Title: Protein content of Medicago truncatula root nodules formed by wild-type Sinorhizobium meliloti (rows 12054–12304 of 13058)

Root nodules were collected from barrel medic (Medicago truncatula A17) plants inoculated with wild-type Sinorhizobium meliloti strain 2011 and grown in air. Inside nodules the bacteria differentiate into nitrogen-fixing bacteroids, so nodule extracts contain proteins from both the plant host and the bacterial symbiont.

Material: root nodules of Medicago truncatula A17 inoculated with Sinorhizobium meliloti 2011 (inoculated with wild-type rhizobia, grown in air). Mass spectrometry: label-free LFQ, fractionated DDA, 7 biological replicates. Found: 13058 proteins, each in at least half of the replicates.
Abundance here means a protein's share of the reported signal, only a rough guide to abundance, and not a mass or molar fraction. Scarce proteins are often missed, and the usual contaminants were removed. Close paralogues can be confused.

rank	id	accession	name	organism	amount (ppm)
12054	25500609	A0A072TYD5	Heavy metal transporter MTP1	Medicago truncatula	3.1
12055	cyaD1	cyaD1	Putative adenylate cyclase transmembrane protein	Sinorhizobium meliloti	3.1
12056	11437372	G7K4G7	PPR containing plant-like protein	Medicago truncatula	3.1
12057	MTR_4g129230	G7JE96	101 kDa heat shock protein	Medicago truncatula	3.1
12058	11441243	G7IIP3	Pectin lyase superfamily protein	Medicago truncatula	3.1
12059	G7KGA5	G7KGA5	WAT1-related protein	Medicago truncatula	3.1
12060	25496108	G8A0T0	Myb/SANT-like DNA-binding domain protein	Medicago truncatula	3.1
12061	25501258	A0A072U108	Peptidyl-prolyl cis-trans isomerase	Medicago truncatula	3.1
12062	11429243	A7UQS8	Magnesium transporter CorA family protein	Medicago truncatula	3.1
12063	G7KUJ2	G7KUJ2	Putative transcription factor SBP family	Medicago truncatula	3.1
12064	25489507	G8A2H7	Putative transcription factor C3H family	Medicago truncatula	3
12065	11420096	G7K9Q9	Carbohydrate-binding module family 48 protein	Medicago truncatula	3
12066	ID:35938386	ID:35938386	Acyl-coenzyme A thioesterase	Sinorhizobium meliloti	3
12067	25496190	A0A072UJF1	Glycosyltransferase	Medicago truncatula	3
12068	A0A072VNX2	A0A072VNX2	DUF4050 family protein	Medicago truncatula	3
12069	25501662	A0A072TST1	Wall associated kinase-like protein	Medicago truncatula	3
12070	A0A072VFW8	A0A072VFW8	Nuclear ribonuclease Z	Medicago truncatula	3
12071	ID:35937640	ID:35937640	Putative sugar nucleotide oxidoreductase/epimerase	Sinorhizobium meliloti	3
12072	11444105	G7LGU3	Disease resistance protein (TIR-NBS-LRR class)	Medicago truncatula	3
12073	11423374	G7K3I3	Geranylgeranyl pyrophosphate synthase	Medicago truncatula	3
12074	A0A072VF51	A0A072VF51	Putative F-box domain, leucine-rich repeat domain, L domain-containing protein	Medicago truncatula	3
12075	11424498	G7L432	Plant organelle RNA recognition domain protein	Medicago truncatula	3
12076	G7IFK2	G7IFK2	Zinc finger protein	Medicago truncatula	3
12077	A2Q3K9	A2Q3K9	Guanylate kinase-like protein	Medicago truncatula	3
12078	ID:35919919	ID:35919919	ABC transporter,ATP-binding protein	Sinorhizobium meliloti	3
12079	11433926	G7JEF4	DNA-3-methyladenine glycosylase I	Medicago truncatula	3
12080	25488668	A0A072UUQ4	ATP-binding protein, putative	Medicago truncatula	3
12081	ID:35936328	ID:35936328	Hypothetical protein	Sinorhizobium meliloti	3
12082	MTR_1g098370	G7IBW4	Histone-lysine N-methyltransferase ASHH1-like protein	Medicago truncatula	3
12083	ID:35935465	ID:35935465	Transcriptional regulator,GntR family	Sinorhizobium meliloti	3
12084	A0A072UR10	A0A072UR10	Caffeoyl-CoA 3-O-methyltransferase	Medicago truncatula	3
12085	11441517	G7LIL2	Dicarboxylate carrier protein	Medicago truncatula	3
12086	MTR_6g046960	G7KKM5	Nucleotide-diphospho-sugar transferase superfamily protein	Medicago truncatula	3
12087	25484965	A0A072VQ60	Transcription termination factor family protein	Medicago truncatula	3
12088	25502124	A0A072TUP3	Late embryogenesis abundant protein	Medicago truncatula	3
12089	ID:35935831	ID:35935831	Putative membrane-anchored protein,involved in the polymerization of the Kdo homopolymeric capsule	Sinorhizobium meliloti	3
12090	11407930	G7IHE9	Breast carcinoma amplified sequence 3 protein	Medicago truncatula	3
12091	25492895	A0A072UXQ9	Putative transcription factor E2F-DP family	Medicago truncatula	3
12092	11412968	G7JEX8	CSL zinc finger protein, putative	Medicago truncatula	3
12093	11437441	G7K6K1	Eukaryotic aspartyl protease family protein	Medicago truncatula	3
12094	ID:35966876	ID:35966876	Putative acetyltransferase	Sinorhizobium meliloti	3
12095	11433077	Q2HVW4	MAPK kinase substrate protein	Medicago truncatula	3
12096	11421382	A2Q3H8	Histidine phosphotransfer protein	Medicago truncatula	3
12097	MTR_3g093790	A0A072V1F7	Nucleic acid-binding, OB-fold-like protein	Medicago truncatula	3
12098	11411965	G7JXS6	Phototropic-responsive NPH3 family protein	Medicago truncatula	3
12099	11405588	G7JNS7	Arginine/serine-rich coiled coil protein	Medicago truncatula	3
12100	selD	selD	selenide,water dikinase	Sinorhizobium meliloti	3
12101	11444222	G7KVB6	Uncharacterized protein	Medicago truncatula	3
12102	flgG	flgG	Flagellar basal-body rod protein	Sinorhizobium meliloti	3
12103	11436059	G7JB41	Putative mitochondrial carrier protein	Medicago truncatula	3
12104	25493093	I3T3J6	Protein E6	Medicago truncatula	3
12105	25502901	A0A072U3T7	Multi-copper oxidase-like protein	Medicago truncatula	3
12106	MTR_0067s0070	A0A072TTQ8	NB-ARC domain disease resistance protein	Medicago truncatula	3
12107	25489434	A0A072V0M9	Putative demethylmenaquinone methyltransferase	Medicago truncatula	3
12108	A0A072TWB9	A0A072TWB9	Archaeal/vacuolar-type H+-ATPase subunit E	Medicago truncatula	3
12109	11429546	G7I9B1	AT-hook motif nuclear-localized protein	Medicago truncatula	3
12110	11411141	G7KV13	CASP-like protein	Medicago truncatula	3
12111	G7JSN1	G7JSN1	Cytosolic Fe-S cluster assembly factor NARFL-like protein	Medicago truncatula	3
12112	gst14	gst14	glutatione S-transferase	Sinorhizobium meliloti	2.9
12113	25502269	A0A072TW44	Peptide/nitrate transporter plant	Medicago truncatula	2.9
12114	pcaR	pcaR	Transcription activator of the pcaIJF genes,IclR family	Sinorhizobium meliloti	2.9
12115	25491850	A0A072UU49	Pectinesterase	Medicago truncatula	2.9
12116	11438132	A2Q552	Nodule-specific Glycine Rich Peptide	Medicago truncatula	2.9
12117	nodG	nodG	NodG 3-oxoacyl-(acyl carrier protein) reductase	Sinorhizobium meliloti	2.9
12118	11412103	G7I8S2	DUF1399 family protein	Medicago truncatula	2.9
12119	ID:35968770	ID:35968770	hypothetical protein	Sinorhizobium meliloti	2.9
12120	A0A072UNQ9	A0A072UNQ9	Protein yippee-like	Medicago truncatula	2.9
12121	MTR_1g048060	A0A072VHK8	Uncharacterized protein	Medicago truncatula	2.9
12122	11433542	G7JCD9	Putative peptidyl-tRNA hydrolase, PTH2, peptidyl-tRNA hydrolase II domain-containing protein	Medicago truncatula	2.9
12123	ID:35920961	ID:35920961	hypothetical protein	Sinorhizobium meliloti	2.9
12124	ID:35922195	ID:35922195	hypothetical protein	Sinorhizobium meliloti	2.9
12125	MTR_7g110570	A0A072UF85	Peptide chain release factor 1	Medicago truncatula	2.9
12126	ID:35938300	ID:35938300	Putative two-component sensor histidine kinase	Sinorhizobium meliloti	2.9
12127	MTR_3g096830	G8A1P0	Putative amino acid transporter, transmembrane domain-containing protein	Medicago truncatula	2.9
12128	11429491	G7JC52	Putative N-acetylglucosaminyldiphosphodolichol N-acetylglucosaminyltransferase	Medicago truncatula	2.9
12129	11424670	B3U396	Putative transcription factor WRKY family	Medicago truncatula	2.9
12130	G7L2P1	G7L2P1	Protein DETOXIFICATION	Medicago truncatula	2.9
12131	25492548	A0A072UWE3	PPR containing plant-like protein	Medicago truncatula	2.9
12132	11417687	Q2HSP6	General substrate transporter	Medicago truncatula	2.9
12133	ID:35938160	ID:35938160	Putative transferase	Sinorhizobium meliloti	2.9
12134	A0A072UP20	A0A072UP20	Receptor-like serine/threonine-protein kinase	Medicago truncatula	2.9
12135	25493589	A0A072UPJ3	Putative tRNA (Guanosine(18)-2-O)-methyltransferase	Medicago truncatula	2.9
12136	A0A072U4Z1	A0A072U4Z1	Aldose 1-epimerase family protein	Medicago truncatula	2.9
12137	11422123	G7IKM1	Cysteine-rich RLK (Receptor-like kinase) protein	Medicago truncatula	2.9
12138	25499682	A0A072U4D2	E3 ubiquitin protein ligase DRIP2, putative	Medicago truncatula	2.9
12139	11424829	G7KCE8	Uncharacterized protein	Medicago truncatula	2.9
12140	25483843	A0A072VJR0	Purple acid phosphatase	Medicago truncatula	2.9
12141	ID:35968274	ID:35968274	hypothetical protein	Sinorhizobium meliloti	2.9
12142	11411504	Q2HW51	Putative EF-hand domain pair protein	Medicago truncatula	2.9
12143	25485344	A0A072VQE6	Biotin/lipoate A/B protein ligase family protein	Medicago truncatula	2.9
12144	11444837	G7J232	LRR and NB-ARC domain disease resistance protein	Medicago truncatula	2.9
12145	ID:35934660	ID:35934660	hypothetical protein	Sinorhizobium meliloti	2.9
12146	G7K3Q2	G7K3Q2	Putative dual-specificity kinase TKL-Pl-4 family	Medicago truncatula	2.9
12147	11434875	G7KEN2	Chlorophyll a-b binding protein, chloroplastic	Medicago truncatula	2.9
12148	11428727	G7L1G2	ARM repeat protein	Medicago truncatula	2.9
12149	11435444	G7K3D8	Putative alpha/Beta hydrolase	Medicago truncatula	2.9
12150	G7JPD2	G7JPD2	RNA helicase	Medicago truncatula	2.9
12151	11441984	G7IHW5	23S rRNA (Uracil-5)-methyltransferase RumA	Medicago truncatula	2.9
12152	11444745	G7KUG5	Cytochrome P450 family protein	Medicago truncatula	2.9
12153	11439242	G7JRR8	Putative Root UVB sensitive family	Medicago truncatula	2.9
12154	A0A072TX14	A0A072TX14	Pectinesterase	Medicago truncatula	2.9
12155	25491890	A0A072UU89	Protein RFT1 homolog	Medicago truncatula	2.9
12156	25502913	A0A072TUT8	Phytoalexin deficient protein	Medicago truncatula	2.9
12157	MTR_5g048280	G7JZA5	Prolyl oligopeptidase family protein	Medicago truncatula	2.9
12158	ID:35969106	ID:35969106	Putative transcription regulator	Sinorhizobium meliloti	2.9
12159	11409351	G7KF56	Auxin-induced protein	Medicago truncatula	2.9
12160	mgsA	mgsA	putative methylglyoxal synthase	Sinorhizobium meliloti	2.9
12161	ID:35935969	ID:35935969	Hypothetical protein	Sinorhizobium meliloti	2.9
12162	G7J475	G7J475	Kinase AFC1	Medicago truncatula	2.9
12163	11439764	G7KTS2	Eukaryotic aspartyl protease family protein	Medicago truncatula	2.9
12164	25500862	A0A072TN54	Transmembrane protein, putative	Medicago truncatula	2.9
12165	glgX1	glgX1	putative glycogen debranching enzyme	Sinorhizobium meliloti	2.9
12166	11414150	G7KWQ3	Methyltransferase	Medicago truncatula	2.9
12167	11415152	G7J1K9	LRR and NB-ARC domain disease resistance protein	Medicago truncatula	2.9
12168	11437812	G7IP64	Putative LSM domain-containing protein	Medicago truncatula	2.9
12169	ID:35936657	ID:35936657	Putative esteraselipase/thioesterase	Sinorhizobium meliloti	2.9
12170	CYP78A29	Q2MJ07	Cytochrome P450 family 78 protein	Medicago truncatula	2.9
12171	25483249	A0A072VTJ0	Pmr5/Cas1p GDSL/SGNH-like acyl-esterase family protein	Medicago truncatula	2.8
12172	ID:35965346	ID:35965346	hypothetical protein	Sinorhizobium meliloti	2.8
12173	G7J4W4	G7J4W4	Modifier OF SNC1 1, putative	Medicago truncatula	2.8
12174	11412198	G7L860	Casein kinase I-like protein	Medicago truncatula	2.8
12175	MTR_4g126950	G7JT85	Pmr5/Cas1p GDSL/SGNH-like acyl-esterase family protein	Medicago truncatula	2.8
12176	A0A072VN69	A0A072VN69	E3 ubiquitin-protein ligase RF298-like protein, putative	Medicago truncatula	2.8
12177	25485544	A0A072VR59	MFS transporter	Medicago truncatula	2.8
12178	25496971	A0A072UBK7	DNA (Cytosine-5)-methyltransferase CMT3-like protein	Medicago truncatula	2.8
12179	MTR_1g101190	G7IAN6	Cofilin/actin-depolymerizing factor-like protein	Medicago truncatula	2.8
12180	A0A072VE74	A0A072VE74	Plasma membrane ATPase	Medicago truncatula	2.8
12181	ID:35936433	ID:35936433	hypothetical protein	Sinorhizobium meliloti	2.8
12182	crtB	crtB	Putative phytoene synthase	Sinorhizobium meliloti	2.8
12183	MTR_0339s0020	A0A072TFR9	Methyl-CpG-binding domain protein	Medicago truncatula	2.8
12184	MTR_1g100627	A0A072W067	Low-temperature-induced 65 kDa protein	Medicago truncatula	2.8
12185	11411589	G7I8D6	Glutathione S-transferase, amino-terminal domain protein	Medicago truncatula	2.8
12186	25487484	A0A072VAY0	ARM repeat-like protein	Medicago truncatula	2.8
12187	MTR_1g072570	G7IEG3	Glutathione peroxidase	Medicago truncatula	2.8
12188	ID:35968856	ID:35968856	putative ATP-dependent DNA ligase	Sinorhizobium meliloti	2.8
12189	A0A072V0K3	A0A072V0K3	Potassium transporter	Medicago truncatula	2.8
12190	ID:35918370	ID:35918370	hypothetical protein	Sinorhizobium meliloti	2.8
12191	A0A072V1D8	A0A072V1D8	Alpha/beta fold hydrolase	Medicago truncatula	2.8
12192	ID:35935575	ID:35935575	Putative isomerase	Sinorhizobium meliloti	2.8
12193	25492606	A0A072UMF7	Uncharacterized protein	Medicago truncatula	2.8
12194	11405809	G7JXR3	ATP-dependent 6-phosphofructokinase	Medicago truncatula	2.8
12195	11422930	G7KNV2	Carboxylesterase	Medicago truncatula	2.8
12196	11413717	G7K5N2	DEAD-box ATP-dependent RNA helicase ISE2	Medicago truncatula	2.8
12197	MTR_2g060820	G7IJ12	Amino-terminal asparagine amidohydrolase	Medicago truncatula	2.8
12198	G7KH91	G7KH91	E3 ubiquitin-protein ligase COP1	Medicago truncatula	2.8
12199	25479710	G7ZW11	Phosphoprotein phosphatase inhibitor	Medicago truncatula	2.8
12200	25484285	I3SNT9	Hyoscyamine 6-dioxygenase-like protein	Medicago truncatula	2.8
12201	G7IXS6	G7IXS6	Calcineurin B-like protein	Medicago truncatula	2.8
12202	A0A072VR63	A0A072VR63	Cleavage and polyadenylation specificity factor, putative	Medicago truncatula	2.8
12203	11422758	G7I756	HVA22-like protein	Medicago truncatula	2.8
12204	25485444	I3SVH0	Sec-independent protein translocase TatC	Medicago truncatula	2.8
12205	11441943	G7IKC7	Inhibitor of apoptosis-promoting Bax1 protein	Medicago truncatula	2.8
12206	11421021	G7ICY9	Myb/SANT-like DNA-binding domain protein	Medicago truncatula	2.8
12207	glxR	glxR	putative 2-hydroxy-3-oxopropionate reductase	Sinorhizobium meliloti	2.8
12208	A0A072VLT6	A0A072VLT6	Putative R3H domain, SUZ domain-containing protein	Medicago truncatula	2.8
12209	25480055	A0A072THV2	Flavonol synthase/flavanone 3-hydroxylase	Medicago truncatula	2.8
12210	G7JHC1	G7JHC1	Allergenic isoflavone reductase-like protein Bet protein	Medicago truncatula	2.8
12211	ID:35936851	ID:35936851	Putative transcriptional regulator,LacI family protein	Sinorhizobium meliloti	2.8
12212	mcpU	mcpU	putative chemoreceptor (methyl-accepting chemotaxis) transmembrane protein	Sinorhizobium meliloti	2.8
12213	25500251	G7ZVT6	NAD(P)-binding rossmann-fold protein	Medicago truncatula	2.8
12214	25492965	A0A072UY53	GCK domain protein	Medicago truncatula	2.8
12215	11441234	G7JE73	Beta-1,4-N-acetylglucosaminyltransferase-like protein	Medicago truncatula	2.8
12216	11446348	G7JIH3	Alpha/beta hydrolase family protein	Medicago truncatula	2.8
12217	lacE	lacE	Lactose ABC transporter,periplasmic solute-binding protein	Sinorhizobium meliloti	2.8
12218	G7IJL5	G7IJL5	PPR containing plant protein, putative	Medicago truncatula	2.8
12219	A0A072VMG8	A0A072VMG8	Auxin-induced protein	Medicago truncatula	2.8
12220	ID:35969115	ID:35969115	Putative ATP-binding ABC transporter	Sinorhizobium meliloti	2.8
12221	ID:35965569	ID:35965569	putative MFS permease	Sinorhizobium meliloti	2.8
12222	G7KXZ0	G7KXZ0	Glycoside hydrolase family 1 protein	Medicago truncatula	2.8
12223	A0A072U3W8	A0A072U3W8	Substrate carrier family protein	Medicago truncatula	2.8
12224	11439449	G7J4U4	Putative transaminase	Medicago truncatula	2.8
12225	ID:35917741	ID:35917741	oxidoreductase	Sinorhizobium meliloti	2.8
12226	11408884	G7IU49	Putative transcription factor WD40-like family	Medicago truncatula	2.8
12227	ID:35916426	ID:35916426	putative transcriptional regulator,tetR family	Sinorhizobium meliloti	2.7
12228	MTR_2g010720	G7IFE3	Salt stress response/antifungal domain protein	Medicago truncatula	2.7
12229	11419168	G7ICC9	Armadillo/beta-catenin-like repeat protein	Medicago truncatula	2.7
12230	25500069	A0A072TM25	Patatin	Medicago truncatula	2.7
12231	uxuA	uxuA	D-mannonate dehydratase	Sinorhizobium meliloti	2.7
12232	11428676	G7KVH5	Metal ion-binding protein	Medicago truncatula	2.7
12233	A0A072VBK5	A0A072VBK5	Helicase MOM1	Medicago truncatula	2.7
12234	ID:35917928	ID:35917928	Hypothetical protein	Sinorhizobium meliloti	2.7
12235	G7IE80	G7IE80	RING-finger ubiquitin ligase	Medicago truncatula	2.7
12236	11418015	G7J3J6	Receptor-like serine/threonine-protein kinase	Medicago truncatula	2.7
12237	11431570	G7KTM2	Receptor-like Serine/Threonine-kinase ALE2-like protein	Medicago truncatula	2.7
12238	A0A072TSY7	A0A072TSY7	Putative Ccc1 family protein	Medicago truncatula	2.7
12239	11440437	A2Q3E1	Nucleolar gar2-like protein	Medicago truncatula	2.7
12240	MTR_3g083880	G7JA67	Transcription initiation factor TFIID subunit-like protein	Medicago truncatula	2.7
12241	25494228	A0A072UTW0	Cytokinin oxidase/dehydrogenase-like protein	Medicago truncatula	2.7
12242	ID:35919419	ID:35919419	hypothetical protein	Sinorhizobium meliloti	2.7
12243	11442249	G7JXB6	Putative rRNA biogenesis protein RRP36	Medicago truncatula	2.7
12244	MTR_7g012370	A0A072TWQ9	Hexosyltransferase	Medicago truncatula	2.7
12245	G7JG61	G7JG61	Erythronate-4-phosphate dehydrogenase family protein	Medicago truncatula	2.7
12246	G7KIF6	G7KIF6	Disease resistance protein (TIR-NBS-LRR class)	Medicago truncatula	2.7
12247	MTR_1g051585	A0A072VIR5	Disease resistance protein (CC-NBS-LRR class) family protein	Medicago truncatula	2.7
12248	25491211	A0A072UHH6	TRF2/HOY1 PH-like domain-containing protein	Medicago truncatula	2.7
12249	11411079	G7ISP0	Myb-like transcription factor family protein	Medicago truncatula	2.7
12250	25500923	A0A072TN56	Glycosyltransferase family 90 protein	Medicago truncatula	2.7
12251	ID:35937718	ID:35937718	Putative sugar uptake ABC transporter periplasmic solute-binding protein precursor	Sinorhizobium meliloti	2.7
12252	ID:35916193	ID:35916193	Sensor histidine kinase	Sinorhizobium meliloti	2.7
12253	ID:35968210	ID:35968210	Sugar kinase	Sinorhizobium meliloti	2.7
12254	11412587	G7I5B0	30S ribosomal protein S9P	Medicago truncatula	2.7
12255	11442992	G7JYL5	DNA repair endonuclease UVH1-like protein	Medicago truncatula	2.7
12256	11427043	G7KAQ1	Intracellular protein transporter USO1-like protein	Medicago truncatula	2.7
12257	MTR_5g007630	G7K6G2	Cyclic nucleotide-gated cation channel protein	Medicago truncatula	2.7
12258	A0A072UQ75	A0A072UQ75	Cyclin-dependent kinase	Medicago truncatula	2.7
12259	MTR_4g086370	G7JLA6	Autophagy protein	Medicago truncatula	2.7
12260	ID:35935066	ID:35935066	hypothetical protein	Sinorhizobium meliloti	2.7
12261	25480578	A0A072TFX3	Glycosyltransferase	Medicago truncatula	2.7
12262	25499506	A0A072UEP1	7,8-dihydroneopterin aldolase	Medicago truncatula	2.7
12263	ID:35968155	ID:35968155	Putative sarcosine oxidase	Sinorhizobium meliloti	2.7
12264	A0A072V5T3	A0A072V5T3	mTERF protein	Medicago truncatula	2.7
12265	MTR_3g465550	A0A072UXW0	Glutaredoxin (GRX) family protein	Medicago truncatula	2.7
12266	11412842	G7KED4	Putative sinapate 1-glucosyltransferase	Medicago truncatula	2.7
12267	11438953	G7JBY7	2OG-Fe(II) oxygenase family protein	Medicago truncatula	2.7
12268	ID:35937958	ID:35937958	hypothetical protein	Sinorhizobium meliloti	2.7
12269	A0A072UZM9	A0A072UZM9	Putative galactinol--sucrose galactosyltransferase	Medicago truncatula	2.7
12270	11438753	G7IIC0	Plant intracellular ras-group-related LRR protein	Medicago truncatula	2.7
12271	MTR_3g096330	G7JBL3	Glycoside hydrolase family 28 protein	Medicago truncatula	2.7
12272	11439678	G7JMD3	3-oxo-delta(4,5)-steroid 5-beta-reductase-like protein	Medicago truncatula	2.7
12273	25489508	A0A072V0U6	Lysine-specific demethylase REF6-like protein, putative	Medicago truncatula	2.7
12274	11416819	G7IF46	Photolyase/blue-light receptor PHR2	Medicago truncatula	2.7
12275	11405483	G7K6Q6	Myb/SANT-like DNA-binding domain protein	Medicago truncatula	2.7
12276	25499654	A0A072U546	Peptide chain release factor 2	Medicago truncatula	2.7
12277	11413096	G7J5Z0	Peptidylprolyl isomerase	Medicago truncatula	2.7
12278	25497930	A0A072TY65	Serine/Threonine kinase family protein	Medicago truncatula	2.7
12279	11428016	G7KI95	Putative transcription factor WD40-like family	Medicago truncatula	2.7
12280	11411593	G7I950	Putative (+)-neomenthol dehydrogenase	Medicago truncatula	2.7
12281	11418273	G7KM58	Late embryogenesis abundant protein	Medicago truncatula	2.7
12282	11432063	G7JZ14	Cytochrome P450 family protein	Medicago truncatula	2.7
12283	G7L852	G7L852	Exostosin family protein	Medicago truncatula	2.7
12284	25483068	A0A072VGN0	ABC1/COQ8 Serine/Threonine kinase	Medicago truncatula	2.6
12285	ID:35936393	ID:35936393	Putative sulfotransferase	Sinorhizobium meliloti	2.6
12286	MTR_3g099120	G7J3V5	Non-specific phospholipase C4	Medicago truncatula	2.6
12287	MTR_3g067670	A0A072UZ04	PPR containing plant-like protein	Medicago truncatula	2.6
12288	25492599	B7FNF6	LRR receptor-like kinase family protein	Medicago truncatula	2.6
12289	A0A072TP12	A0A072TP12	Non-specific serine/threonine protein kinase	Medicago truncatula	2.6
12290	25489831	A0A072V2G2	BZIP transcription factor	Medicago truncatula	2.6
12291	ID:35965673	ID:35965673	Hypothetical protein	Sinorhizobium meliloti	2.6
12292	25480919	A0A072TET9	ICE-like protease (Caspase) p20 domain protein	Medicago truncatula	2.6
12293	MTR_0036s0010	A0A072TIC0	Octicosapeptide/phox/Be.1 domain kinase, putative	Medicago truncatula	2.6
12294	G7ILH1	G7ILH1	Katanin p80 WD40 repeat-containing subunit B1 homolog	Medicago truncatula	2.6
12295	A0A072U311	A0A072U311	M50 family peptidase	Medicago truncatula	2.6
12296	ID:35968953	ID:35968953	Putative amino acid or peptide ABC transporter,ATP-binding component	Sinorhizobium meliloti	2.6
12297	11427892	G7JMR7	3-oxo-delta(4,5)-steroid 5-beta-reductase-like protein	Medicago truncatula	2.6
12298	25489497	A0A072UZK2	Uncharacterized protein	Medicago truncatula	2.6
12299	G7LA89	G7LA89	Putative vacuolar protein sorting-associated protein Ist1	Medicago truncatula	2.6
12300	ID:35965491	ID:35965491	putative signal peptide protein	Sinorhizobium meliloti	2.6
12301	G7JQP3	G7JQP3	Uncharacterized protein	Medicago truncatula	2.6
12302	VPYL	D3J163	Protein VAPYRIN-LIKE	Medicago truncatula	2.6
12303	11441777	G7JD05	DUF761 domain protein	Medicago truncatula	2.6
12304	ID:35966396	ID:35966396	putative signal peptide protein	Sinorhizobium meliloti	2.6